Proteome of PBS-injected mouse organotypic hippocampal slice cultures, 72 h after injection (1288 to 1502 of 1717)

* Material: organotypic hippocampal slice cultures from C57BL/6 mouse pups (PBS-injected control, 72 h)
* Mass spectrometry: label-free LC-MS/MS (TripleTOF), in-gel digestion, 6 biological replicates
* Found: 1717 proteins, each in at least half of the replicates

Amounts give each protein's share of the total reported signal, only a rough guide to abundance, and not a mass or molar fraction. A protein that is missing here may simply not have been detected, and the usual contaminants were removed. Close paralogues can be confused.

Symbol	Accession	Protein	Abundance (ppm)	Seen in
Pak1	O88643	Serine/threonine-protein kinase PAK 1	38	6/6
Plpbp	Q9Z2Y8	Pyridoxal phosphate homeostasis protein	38	6/6
Ddx6	P54823	Probable ATP-dependent RNA helicase DDX6	38	5/6
Acad9	Q8JZN5	Complex I assembly factor ACAD9, mitochondrial	38	3/6
Eps15l1	Q60902	Epidermal growth factor receptor substrate 15-like 1	38	6/6
Capg	P24452	Macrophage-capping protein	38	5/6
Ewsr1	Q61545	RNA-binding protein EWS	38	4/6
Ugdh	O70475	UDP-glucose 6-dehydrogenase	38	6/6
Strn4	P58404	Striatin-4	38	5/6
Tpm1	G5E8R0	Isoform of P58771, Tropomyosin 1, alpha, isoform CRA_i	38	3/6
Cyp2d22	Q9JKY7	Cytochrome P450 CYP2D22	38	5/6
Relch	Q148V7	RAB11-binding protein RELCH	37	5/6
Serbp1	Q9CY58	SERPINE1 mRNA-binding protein 1	37	4/6
Cnot1	Q6ZQ08	CCR4-NOT transcription complex subunit 1	37	5/6
Ergic1	Q9DC16	Endoplasmic reticulum-Golgi intermediate compartment protein 1	37	4/6
Mapk3	Q63844	Mitogen-activated protein kinase 3	37	4/6
C2cd2l	Q80X80	Phospholipid transfer protein C2CD2L	37	6/6
Slc2a1	P17809	Solute carrier family 2, facilitated glucose transporter member 1	37	5/6
Clip1	Q922J3	CAP-Gly domain-containing linker protein 1	37	5/6
Ak4	Q9WUR9	Adenylate kinase 4, mitochondrial	37	5/6
Pepd	Q11136	Xaa-Pro dipeptidase	37	5/6
Camk2d	Q6PHZ2	Calcium/calmodulin-dependent protein kinase type II subunit delta	37	4/6
Cops5	O35864	COP9 signalosome complex subunit 5	36	5/6
Parp1	P11103	Poly [ADP-ribose] polymerase 1	36	5/6
Eloc	P83940	Elongin-C	36	4/6
Osbp	Q3B7Z2	Oxysterol-binding protein 1	36	6/6
Rab21	P35282	Ras-related protein Rab-21	36	5/6
Cops2	P61202	COP9 signalosome complex subunit 2	36	5/6
Ptprf	A2A8L5	Receptor-type tyrosine-protein phosphatase F	36	6/6
Sparcl1	P70663	SPARC-like protein 1	36	6/6
Stxbp5	Q8K400	Syntaxin-binding protein 5	35	6/6
Washc4	Q3UMB9	WASH complex subunit 4	35	6/6
Lrrc47	Q505F5	Leucine-rich repeat-containing protein 47	35	4/6
Hibch	Q8QZS1	3-hydroxyisobutyryl-CoA hydrolase, mitochondrial	35	6/6
Trio	Q0KL02	Triple functional domain protein	35	6/6
Slc25a20	Q9Z2Z6	Mitochondrial carnitine/acylcarnitine carrier protein	34	4/6
Pccb	Q99MN9	Propionyl-CoA carboxylase beta chain, mitochondrial	34	6/6
Mpp2	Q9WV34	MAGUK p55 subfamily member 2	34	5/6
Rps11	P62281	Small ribosomal subunit protein uS17	34	4/6
Stx7	O70439	Syntaxin-7	34	5/6
Snx27	Q3UHD6	Sorting nexin-27	34	5/6
Ubr4	A2AN08	E3 ubiquitin-protein ligase UBR4	34	5/6
Adipoq	Q60994	Adiponectin	34	3/6
Rpl32	P62911	Large ribosomal subunit protein eL32	34	5/6
Pfas	Q5SUR0	Phosphoribosylformylglycinamidine synthase	34	6/6
Rsu1	Q01730	Ras suppressor protein 1	34	4/6
Rab5a	Q9CQD1	Ras-related protein Rab-5A	33	5/6
Hmox2	O70252	Heme oxygenase 2	33	4/6
Hagh	Q99KB8	Hydroxyacylglutathione hydrolase, mitochondrial	33	4/6
Naxd	Q9CZ42	ATP-dependent (S)-NAD(P)H-hydrate dehydratase	33	4/6
Plpp3	Q99JY8	Phospholipid phosphatase 3	33	6/6
Eif4a3	Q91VC3	Eukaryotic initiation factor 4A-III	33	5/6
Nipsnap3b	Q9CQE1	Protein NipSnap homolog 3B	33	3/6
Vps53	Q8CCB4	Vacuolar protein sorting-associated protein 53 homolog	33	5/6
Dnajc11	Q5U458	DnaJ homolog subfamily C member 11	33	6/6
Dync1i2	O88487	Cytoplasmic dynein 1 intermediate chain 2	33	4/6
Blvrb	Q923D2	Flavin reductase (NADPH)	32	5/6
Csnk2a2	O54833	Casein kinase II subunit alpha'	32	4/6
Gart	Q64737	Trifunctional purine biosynthetic protein adenosine-3	32	5/6
Unc13a	Q4KUS2	Protein unc-13 homolog A	32	6/6
Pabpn1	Q8CCS6	Polyadenylate-binding protein 2	32	6/6
Akr7a2	Q8CG76	Aflatoxin B1 aldehyde reductase member 2	32	4/6
Fam169a	Q5XG69	Soluble lamin-associated protein of 75 kDa	32	5/6
Bag3	Q9JLV1	BAG family molecular chaperone regulator 3	32	5/6
Gfm1	Q8K0D5	Elongation factor G, mitochondrial	32	5/6
Rpl38	Q9JJI8	Large ribosomal subunit protein eL38	32	3/6
Cluh	Q5SW19	Clustered mitochondria protein homolog	32	6/6
Pip4k2b	Q80XI4	Phosphatidylinositol 5-phosphate 4-kinase type-2 beta	31	5/6
Tfg	Q9Z1A1	Protein Tfg	31	4/6
Gps1	Q99LD4	COP9 signalosome complex subunit 1	31	4/6
Naa15	Q80UM3	N-alpha-acetyltransferase 15, NatA auxiliary subunit	31	5/6
Anks1b	Q8BIZ1	Ankyrin repeat and sterile alpha motif domain-containing protein 1B	31	5/6
Arhgap44	Q5SSM3	Rho GTPase-activating protein 44	31	5/6
Rpl35	Q6ZWV7	Large ribosomal subunit protein uL29	31	6/6
Fundc2	Q9D6K8	FUN14 domain-containing protein 2	31	5/6
Xpo7	Q9EPK7	Exportin-7	30	5/6
Tars1	Q9D0R2	Threonine--tRNA ligase 1, cytoplasmic	30	4/6
Rabgap1	A2AWA9	Rab GTPase-activating protein 1	30	5/6
Ctsa	P16675	Lysosomal protective protein	30	5/6
Cstb	Q62426	Cystatin-B	30	4/6
Dcx	O88809	Neuronal migration protein doublecortin	30	4/6
Bcl2l13	P59017	Bcl-2-like protein 13	30	4/6
Gys1	Q9Z1E4	Glycogen [starch] synthase, muscle	30	4/6
Lamtor1	Q9CQ22	Ragulator complex protein LAMTOR1	30	5/6
RTRAF	Q9CQE8	RNA transcription, translation and transport factor protein	30	3/6
Smap1	Q91VZ6	Stromal membrane-associated protein 1	30	6/6
Man2c1	Q91W89	Alpha-mannosidase 2C1	29	6/6
Adam22	Q9R1V6	Disintegrin and metalloproteinase domain-containing protein 22	29	6/6
Hsdl2	Q2TPA8	Hydroxysteroid dehydrogenase-like protein 2	29	4/6
Vps52	Q8C754	Vacuolar protein sorting-associated protein 52 homolog	29	5/6
Ehd1	Q9WVK4	EH domain-containing protein 1	29	4/6
Copg2	Q9QXK3	Coatomer subunit gamma-2	29	5/6
Endod1	Q8C522	Endonuclease domain-containing 1 protein	29	6/6
Cplx1/Cplx2	P63040	Complexin-1	29	5/6
Cpne1	Q8C166	Copine-1	29	5/6
Cadm3	Q99N28	Cell adhesion molecule 3	29	4/6
Reep5	Q60870	Receptor expression-enhancing protein 5	29	4/6
Asph	Q8BSY0	Aspartyl/asparaginyl beta-hydroxylase	29	4/6
Elp1	Q7TT37	Elongator complex protein 1	29	6/6
Eif3m	Q99JX4	Eukaryotic translation initiation factor 3 subunit M	29	4/6
Pygm	Q9WUB3	Glycogen phosphorylase, muscle form	29	4/6
Ass1	P16460	Argininosuccinate synthase	29	3/6
Alyref/Alyref2	O08583	THO complex subunit 4	28	5/6
Ppp1r9a	H3BKQ7	Isoform of H3BJD6, Protein Ppp1r9a	28	5/6
G3bp2	P97379	Ras GTPase-activating protein-binding protein 2	28	5/6
Cops7a	Q9CZ04	COP9 signalosome complex subunit 7a	28	4/6
Shmt2	Q9CZN7	Serine hydroxymethyltransferase, mitochondrial	28	4/6
Etfdh	Q921G7	Electron transfer flavoprotein-ubiquinone oxidoreductase, mitochondrial	28	5/6
Ipo9	Q91YE6	Importin-9	28	4/6
Gdap1l1	Q8VE33	Ganglioside-induced differentiation-associated protein 1-like 1	28	3/6
Lin7a/Lin7c	Q8JZS0	Protein lin-7 homolog A	28	4/6
Tbcd	Q8BYA0	Tubulin-specific chaperone D	28	4/6
Washc5	Q8C2E7	WASH complex subunit 5	28	6/6
Adprh	P54923	ADP-ribosylhydrolase ARH1	28	4/6
Cul5	Q9D5V5	Cullin-5	28	4/6
Eci2	Q9WUR2	Enoyl-CoA delta isomerase 2	28	4/6
Tollip	Q9QZ06	Toll-interacting protein	28	3/6
Ggt7	Q99JP7	Glutathione hydrolase 7	27	5/6
Gbe1	Q9D6Y9	1,4-alpha-glucan-branching enzyme	27	3/6
Ttyh1	Q9D3A9	Protein tweety homolog 1	27	3/6
Cep170	Q6A065	Centrosomal protein of 170 kDa	27	5/6
Nsdhl	Q9R1J0	Sterol-4-alpha-carboxylate 3-dehydrogenase, decarboxylating	27	4/6
Vwa8	Q8CC88	von Willebrand factor A domain-containing protein 8	27	6/6
Mtor	Q9JLN9	Serine/threonine-protein kinase mTOR	27	5/6
Aifm1	Q9Z0X1	Apoptosis-inducing factor 1, mitochondrial	27	3/6
Pak2	Q8CIN4	Serine/threonine-protein kinase PAK 2	27	4/6
Gm15800	E9Q2E4	Protein Gm15800	27	3/6
Clasp1	Q80TV8	CLIP-associating protein 1	27	3/6
Stat3	P42227	Signal transducer and activator of transcription 3	27	5/6
Dhx30	Q99PU8	ATP-dependent RNA helicase DHX30	27	5/6
Cacng8	Q8VHW2	Voltage-dependent calcium channel gamma-8 subunit	27	5/6
Map2k4	P47809	Dual specificity mitogen-activated protein kinase kinase 4	26	4/6
Eif4e	P63073	Eukaryotic translation initiation factor 4E	26	4/6
Sf3a1	Q8K4Z5	Splicing factor 3A subunit 1	26	5/6
Padi2	Q08642	Protein-arginine deiminase type-2	26	4/6
Mtx2	O88441	Metaxin-2	26	4/6
Plcd1	Q8R3B1	1-phosphatidylinositol 4,5-bisphosphate phosphodiesterase delta-1	26	3/6
Dnajc13	G3X922	Isoform of D4AFX7, MCG115602	26	6/6
Itgam	P05555	Integrin alpha-M	26	4/6
Lman2	Q9DBH5	Vesicular integral-membrane protein VIP36	26	6/6
Cirbp	P60824	Cold-inducible RNA-binding protein	26	3/6
Ermp1	Q3UVK0	Endoplasmic reticulum metallopeptidase 1	26	6/6
Me3	Q8BMF3	NADP-dependent malic enzyme, mitochondrial	26	3/6
Lgalsl	Q8VED9	Galectin-related protein	26	4/6
Rangap1	P46061	Ran GTPase-activating protein 1	26	5/6
Shank3	Q4ACU6	SH3 and multiple ankyrin repeat domains protein 3	26	5/6
Erp44	Q9D1Q6	Endoplasmic reticulum resident protein 44	25	4/6
Vps16	Q920Q4	Vacuolar protein sorting-associated protein 16 homolog	25	4/6
Ap3b1	Q9Z1T1	AP-3 complex subunit beta-1	25	5/6
Arf6	P62331	ADP-ribosylation factor 6	25	4/6
Mapk8ip3	Q9ESN9	C-Jun-amino-terminal kinase-interacting protein 3	25	4/6
Ccdc88a	Q5SNZ0	Girdin	25	4/6
Actn2	Q9JI91	Alpha-actinin-2	25	5/6
Eif3k	Q9DBZ5	Eukaryotic translation initiation factor 3 subunit K	25	3/6
Plcg1	Q62077	1-phosphatidylinositol 4,5-bisphosphate phosphodiesterase gamma-1	25	6/6
Pcca	Q91ZA3	Propionyl-CoA carboxylase alpha chain, mitochondrial	25	3/6
Dip2b	Q3UH60	Disco-interacting protein 2 homolog B	25	5/6
Ppp6r1	Q7TSI3	Serine/threonine-protein phosphatase 6 regulatory subunit 1	25	5/6
Serpinb6	Q60854	Serpin B6	25	5/6
Rgs7	O54829	Regulator of G-protein signaling 7	25	3/6
Hook3	Q8BUK6	Protein Hook homolog 3	25	3/6
Vps51	Q3UVL4	Vacuolar protein sorting-associated protein 51 homolog	25	4/6
Vapb	Q9QY76	Vesicle-associated membrane protein-associated protein B	24	4/6
Taok1	Q5F2E8	Serine/threonine-protein kinase TAO1	24	6/6
Cbs	Q91WT9	Cystathionine beta-synthase	24	3/6
Strn3	Q9ERG2	Striatin-3	24	6/6
Itih3	Q61704	Inter-alpha-trypsin inhibitor heavy chain H3	24	5/6
Nlgn2	Q69ZK9	Neuroligin-2	24	6/6
Prpsap2	Q8R574	Phosphoribosyl pyrophosphate synthase-associated protein 2	24	4/6
Cul1	Q9WTX6	Cullin-1	24	5/6
Ntrk2	P15209	BDNF/NT-3 growth factors receptor	24	4/6
Cpt1c	Q8BGD5	Palmitoyl thioesterase CPT1C	24	3/6
Trappc10	Q3TLI0	Trafficking protein particle complex subunit 10	24	4/6
Cd180	Q62192	CD180 antigen	24	3/6
Rab31/Rab22a	Q921E2	Ras-related protein Rab-31	24	4/6
Arrb1	Q8BWG8	Beta-arrestin-1	24	3/6
Rab5b	P61021	Ras-related protein Rab-5B	23	3/6
Ppp1cc	P63087	Serine/threonine-protein phosphatase PP1-gamma catalytic subunit	23	3/6
Slc27a4	Q91VE0	Long-chain fatty acid transport protein 4	23	5/6
Rab4b	Q91ZR1	Ras-related protein Rab-4B	23	3/6
Tspan7	Q62283	Tetraspanin-7	23	4/6
Pitrm1	Q8K411	Presequence protease, mitochondrial	23	5/6
Strip1	Q8C079	Striatin-interacting protein 1	23	4/6
Sart3	Q9JLI8	Spliceosome associated factor 3, U4/U6 recycling protein	23	5/6
Stxbp5l	Q5DQR4	Syntaxin-binding protein 5-like	23	5/6
Pycr2	Q922Q4	Pyrroline-5-carboxylate reductase 2	23	4/6
Adgrl3	Q80TS3	Adhesion G protein-coupled receptor L3	23	5/6
Caskin1	Q6P9K8	Caskin-1	23	6/6
Ttll12	Q3UDE2	Tubulin--tyrosine ligase-like protein 12	23	4/6
Dgkg	Q91WG7	Diacylglycerol kinase gamma	23	4/6
Abce1	P61222	ATP-binding cassette sub-family E member 1	23	4/6
Nudt21	Q9CQF3	Cleavage and polyadenylation specificity factor subunit 5	22	3/6
Nes	Q6P5H2	Nestin	22	4/6
Pafah1b1	P63005	Platelet-activating factor acetylhydrolase IB subunit beta	22	3/6
Arhgap35	Q91YM2	Rho GTPase-activating protein 35	22	4/6
Ndufb9	Q9CQJ8	NADH dehydrogenase [ubiquinone] 1 beta subcomplex subunit 9	22	4/6
Sptbn4	Q91ZE6	Isoform of E9PX29, Beta-spectrin 4	22	5/6
Lrrc57	Q9D1G5	Leucine-rich repeat-containing protein 57	22	4/6
Edc4	Q3UJB9	Enhancer of mRNA-decapping protein 4	22	6/6
Arl1	P61211	ADP-ribosylation factor-like protein 1	22	3/6
Atxn10	P28658	Ataxin-10	22	3/6
Slc12a9	Q99MR3	Solute carrier family 12 member 9	22	5/6
Gapvd1	Q6PAR5	GTPase-activating protein and VPS9 domain-containing protein 1	22	4/6
Abhd4	Q8VD66	(Lyso)-N-acylphosphatidylethanolamine lipase	22	6/6
Mon2	Q80TL7	Protein MON2 homolog	22	5/6
Map7d1	A2AJI0	MAP7 domain-containing protein 1	22	3/6
Hnrnpul1	Q8VDM6	Heterogeneous nuclear ribonucleoprotein U-like protein 1	22	5/6
Mtdh	Q80WJ7	Protein LYRIC	21	3/6
Ube3c	Q80U95	Ubiquitin-protein ligase E3C	21	6/6
Srrt	Q99MR6	Serrate RNA effector molecule homolog	21	6/6
Gclm	O09172	Glutamate--cysteine ligase regulatory subunit	21	4/6
Adss2	P46664	Adenylosuccinate synthetase isozyme 2	21	3/6
Agap3	Q8VHH5	Arf-GAP with GTPase, ANK repeat and PH domain-containing protein 3	21	5/6
Nrp1	P97333	Neuropilin-1	21	4/6
Hk2	O08528	Hexokinase-2	21	5/6